prkcaa, Protein kinase C, Danio rerio [A0A2R8QIY5]

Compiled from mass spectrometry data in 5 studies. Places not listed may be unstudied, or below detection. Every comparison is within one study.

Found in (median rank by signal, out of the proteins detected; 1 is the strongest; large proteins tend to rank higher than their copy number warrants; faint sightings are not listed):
• PAC2 cells  rank 1200 of 6400 (1 study)
• gastrointestinal tract  rank 690 of 1700 (1 study)
• sperm  rank 1200 of 4700 (1 study)
• eye  rank 910 of 2700 (1 study)
• liver  rank 3300 of 5200 (1 study)

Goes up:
• day 28 (late stationary phase) vs day 4 (early exponential phase) [zebrafish PAC2 embryonic cell line cultured cells]: 1.9× (n=3)
• day 18 (early stationary phase) vs day 7 (mid-exponential phase) [zebrafish PAC2 embryonic cell line cultured cells]: 1.5× (n=3)